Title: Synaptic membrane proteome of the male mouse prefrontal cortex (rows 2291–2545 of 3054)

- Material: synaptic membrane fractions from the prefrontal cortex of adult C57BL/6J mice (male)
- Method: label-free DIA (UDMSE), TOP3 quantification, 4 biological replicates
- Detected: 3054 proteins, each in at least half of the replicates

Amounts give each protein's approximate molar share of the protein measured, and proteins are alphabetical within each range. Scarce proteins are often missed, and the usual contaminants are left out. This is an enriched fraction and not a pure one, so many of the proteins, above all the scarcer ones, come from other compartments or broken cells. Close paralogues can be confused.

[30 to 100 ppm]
Abcf2; Acaa1b: usual location: peroxisome; Acap2: usual location: endosome membrane and cell membrane; Aco1: usual location: cytoplasm and cytosol; Ado; Adss1: usual location: cytoplasm and membrane; Adss2: usual location: cytoplasm and mitochondrion; Akr1b1: usual location: cytoplasm; Als2; Ankrd63; Anxa11: usual location: cytoplasm and melanosome; Apba2; Apbb1: usual location: cell membrane and cytoplasm; Apex1: usual location: nucleus and nucleolus; Appl2: usual location: early endosome membrane and nucleus; Arcn1: usual location: cytoplasm and Golgi; Arfgef3: usual location: cytoplasmic vesicle and secretory vesicle; Arhgap5: usual location: cytoplasm and cell membrane; Atp8a2: usual location: membrane and Golgi; Atxn10: usual location: cytoplasm and perinuclear region; Banf1: usual location: nucleus and chromosome; Bcas3: usual location: nucleus and cytoplasm; Bckdk: usual location: mitochondrion; Bod1l: usual location: chromosome; Ca2: usual location: cytoplasm and cell membrane; Cacng7: usual location: cell membrane.
Cadps2: usual location: cytoplasmic vesicle membrane and synapse; Calb2: usual location: synapse and cell projection; Calcoco1: usual location: cytoplasm and nucleus; Camsap3: usual location: cytoplasm and cytoskeleton; Ccdc175; Ccdc88b: usual location: membrane and cytoplasm; Cfap36: usual location: nucleus and cytoplasm; Chd6: usual location: nucleus and nucleoplasm; Clcn3: usual location: cytoplasmic vesicle and secretory vesicle membrane; Cmya5: usual location: nucleus and cytoplasm; Col6a4: usual location: secreted and extracellular space; Copb1: usual location: cytoplasm and Golgi; Copb2: usual location: cytoplasm and cytosol; Cops7a: usual location: cytoplasm and nucleus; Cops8: usual location: cytoplasm and nucleus; Coro1b: usual location: cytoplasm and cytoskeleton; Cotl1: usual location: cytoplasm and cytoskeleton; Cpne4; Cpt2: usual location: mitochondrion; Crot: usual location: peroxisome; Cryab: usual location: cytoplasm and cytosol; Csmd3: usual location: cell membrane; Csnk1g2: usual location: cytoplasm and cell cortex; Cspg4: usual location: cell membrane and apical cell membrane; Cst3: usual location: secreted; Cyth1: usual location: cell membrane and cytoplasm.
Cyth3: usual location: cytoplasm and cytosol; Dapk1; Ddn: usual location: cell projection and dendritic spine membrane; Des: usual location: cytoplasm and myofibril; Diaph1: usual location: cell membrane and cell projection; Dicer1: usual location: cytoplasm; Dip2a: usual location: cell membrane and mitochondrion; Dlg5: usual location: cell junction and cell membrane; Dnajc3: usual location: endoplasmic reticulum; Dock8: usual location: cytoplasm and cell membrane; Ecpas: usual location: endoplasmic reticulum and endosome; Efl1; Eftud2: usual location: nucleus; Eif4a3: usual location: nucleus and cytoplasm; Eif4b; Eif5b: usual location: cytoplasm; Elmod1; Epha7: usual location: cell membrane; Ephx2: usual location: cytoplasm and peroxisome; Ermp1: usual location: endoplasmic reticulum; Esd: usual location: cytoplasm and cytoplasmic vesicle; Espl1: usual location: cytoplasm and nucleus; Etf1: usual location: cytoplasm; Ethe1: usual location: cytoplasm and nucleus; Farsb: usual location: cytoplasm; Fmn1: usual location: nucleus and cytoplasm.
Fmn2: usual location: cytoplasm and cytoskeleton; Fnbp1: usual location: cytoplasm and cytoskeleton; Fry: usual location: cytoplasm and cytoskeleton; Gabarapl2: usual location: cytoplasmic vesicle and autophagosome; Gak: usual location: cytoplasm and perinuclear region; Gmps: usual location: cytoplasm and cytosol; Gnb3; Gpc6: usual location: cell membrane and secreted; Gprin3; Gps1: usual location: cytoplasm and nucleus; Grid1: usual location: postsynaptic cell membrane; Grik5: usual location: cell membrane and postsynaptic cell membrane; Gstz1: usual location: cytoplasm; Gtf2i: usual location: cytoplasm and nucleus; Gtpbp1: usual location: cytoplasm; Hdac6: usual location: cytoplasm and cytoskeleton; Hdlbp: usual location: cytoplasm and nucleus; Heatr5b: usual location: cytoplasm and perinuclear region; Helz2: usual location: cytoplasm; Hgs: usual location: cytoplasm and early endosome membrane; Hip1: usual location: cytoplasm and nucleus; Hnrnpc: usual location: nucleus; Hook3: usual location: cytoplasm and cytoskeleton; Hsdl2: usual location: peroxisome and mitochondrion; Htt: usual location: cytoplasm and nucleus; Iars1: usual location: cytoplasm and cytosol.
Iba57: usual location: mitochondrion; Ilk: usual location: cell junction and focal adhesion; Itfg1: usual location: secreted and membrane; Itgam: usual location: cell membrane and membrane raft; Itm2b: usual location: Golgi and cell membrane; Jam2: usual location: cell membrane and cell junction; Jam3: usual location: cell membrane and cell junction; Kcnd3: usual location: cell membrane and sarcolemma; Kif21b: usual location: cytoplasm and cytoskeleton; Klc1: usual location: cell projection and growth cone; Lama3: usual location: secreted and extracellular space; Lamc1: usual location: secreted and extracellular space; Lgi3: usual location: secreted and cytoplasmic vesicle; Lgmn: usual location: lysosome; Lrp2: usual location: apical cell membrane and endosome lumen; Lrrc4c: usual location: postsynaptic cell membrane; Lrrc8b: usual location: cell membrane and endoplasmic reticulum; Maged1: usual location: nucleus and cytoplasm; Magi3: usual location: cell membrane and cell junction; Map3k21; Mapk10: usual location: cytoplasm and membrane; Mast1: usual location: cell membrane and cytoplasm; Mavs: usual location: mitochondrion and peroxisome; Mecp2: usual location: nucleus; Mia3: usual location: endoplasmic reticulum; Mob4: usual location: cytoplasm and perinuclear region.
Mrpl2: usual location: mitochondrion; Mrpl21: usual location: mitochondrion; Mrpl28: usual location: mitochondrion; Mrpl4: usual location: mitochondrion; Mrpl44: usual location: mitochondrion; Mrps31: usual location: mitochondrion; Mrs2: usual location: mitochondrion; Mtif2: usual location: mitochondrion; Mx1: usual location: cytoplasm and nucleus; Myef2: usual location: nucleus; Myo9a: usual location: membrane and cytoplasm; Nat14: usual location: membrane; Nav3: usual location: nucleus; Ncl: usual location: nucleus and nucleolus; Nmt1: usual location: cytoplasm and cytosol; Nop58: usual location: nucleus and nucleolus; Nsdhl: usual location: endoplasmic reticulum and lipid droplet; Ntrk3: usual location: membrane; Nubpl: usual location: mitochondrion; Ofd1: usual location: cytoplasm and cytoskeleton; Pacsin2: usual location: cytoplasm and cytoskeleton; Pars2: usual location: mitochondrion; Pcnx3: usual location: membrane; Pde1b: usual location: cytoplasm and cytosol; Pde4a: usual location: cytoplasm and cytosol; Pdlim5: usual location: postsynaptic density and presynapse.
Pfn1: usual location: cytoplasm and cytoskeleton; Pgd: usual location: cytoplasm; Pgls: usual location: cytoplasm; Pgs1: usual location: mitochondrion; Pik3c2a: usual location: cell membrane and cytoplasmic vesicle; Pikfyve: usual location: endosome membrane and early endosome membrane; Pkn1: usual location: cytoplasm and nucleus; Plcl2: usual location: cytoplasm; Plxnc1: usual location: membrane; Ppox: usual location: mitochondrion; Ppp1cc: usual location: cytoplasm and nucleus; Ppp1r12c: usual location: cytoplasm and cytoskeleton; Prex1: usual location: cytoplasm and cytosol; Prmt8: usual location: cell membrane; Prpf19: usual location: nucleus and nucleoplasm; Prune1: usual location: cytoplasm and nucleus; Psma3: usual location: cytoplasm and nucleus; Psma7: usual location: cytoplasm and nucleus; Psmb1: usual location: cytoplasm and nucleus; Psmd5; Ptbp2: usual location: nucleus; Ptk2: usual location: cell junction and focal adhesion; Ptpn23: usual location: nucleus and cytoplasm; Ptprn: usual location: membrane and cytoplasmic vesicle; Pygl: usual location: cytoplasm and cytosol; Uncharacterized protein C1orf198 homolog (Q8C3W1): usual location: cytoplasm.
Rabep1: usual location: cytoplasm and early endosome; Ralb: usual location: cell membrane and midbody; Rgs14: usual location: nucleus and pml body; Rhoq: usual location: cytoplasm and cell membrane; Rin1: usual location: cytoplasm and membrane; Rmdn2: usual location: membrane and cytoplasm; Rp2: usual location: cell membrane and cell projection; Rps15: usual location: cytoplasm; Rps18: usual location: cytoplasm; Rps23: usual location: cytoplasm and cytosol; Rps27: usual location: cytoplasm and nucleus; Rps27l; Rps5: usual location: cytoplasm and nucleus; Rras: usual location: cell membrane; Rttn: usual location: cytoplasm and cytoskeleton; Ruvbl2: usual location: nucleus and nucleoplasm; Safb: usual location: nucleus; Scn3b: usual location: cell membrane; Sec31a: usual location: cytoplasm and cytoplasmic vesicle; Sec63: usual location: endoplasmic reticulum; Septin1: usual location: cytoplasm and cytoskeleton; Septin14: usual location: cytoplasm and cytoskeleton; Serpinh1: usual location: endoplasmic reticulum; Sgta: usual location: cytoplasm and nucleus; Sh3gl1: usual location: cytoplasm and early endosome membrane; Sirt5: usual location: mitochondrion and cytoplasm.
Slc12a9: usual location: cell membrane and lysosome; Slc20a2: usual location: cell membrane and apical cell membrane; Slc25a20: usual location: mitochondrion; Smc3: usual location: nucleus and chromosome; Snap29: usual location: cytoplasm and Golgi; Snrnp70: usual location: nucleus and nucleoplasm; Snrpf: usual location: cytoplasm and cytosol; Spcs2: usual location: endoplasmic reticulum; Specc1: usual location: nucleus and membrane; Spryd4; Spryd7; Sri: usual location: cytoplasm and sarcoplasmic reticulum membrane; Srp54: usual location: nucleus and cytoplasm; Srp68: usual location: cytoplasm and nucleus; St13: usual location: cytoplasm; Stim2: usual location: endoplasmic reticulum; Stk24: usual location: cytoplasm and nucleus; Svop: usual location: cytoplasmic vesicle and secretory vesicle; Taf1: usual location: nucleus; Tanc1: usual location: postsynaptic density; Tenm3: usual location: cell membrane and cell projection; Tex14: usual location: cytoplasm and midbody; Tex2: usual location: endoplasmic reticulum and nucleus; Th: usual location: cytoplasm and perinuclear region; Thrap3: usual location: nucleus and nucleoplasm; Thsd7a: usual location: cell membrane and cell projection.
Tmem106b: usual location: late endosome membrane and lysosome; Tmem132a: usual location: Golgi and endoplasmic reticulum; Tmpo: usual location: nucleus and chromosome; Tpm1: usual location: cytoplasm and cytoskeleton; Tsc1: usual location: lysosome and cytoplasm; Tsc2: usual location: lysosome and cytoplasm; Tsg101: usual location: cytoplasm and early endosome membrane; Tubb6: usual location: cytoplasm and cytoskeleton; Txnl1: usual location: cytoplasm and nucleus; Ube2j1: usual location: endoplasmic reticulum; Ube2o: usual location: cytoplasm and nucleus; Uchl3: usual location: cytoplasm; Ufl1: usual location: endoplasmic reticulum and cytoplasm; Uqcrb: usual location: mitochondrion; Ush2A: usual location: cell projection and stereocilium membrane; Vps4b: usual location: late endosome membrane; Vps50: usual location: recycling endosome and membrane; Wdr41: usual location: cytoplasm; Xpnpep1: usual location: cytoplasm and cytosol; Ykt6: usual location: cytoplasm and cytosol; Zfr: usual location: nucleus and cytoplasm.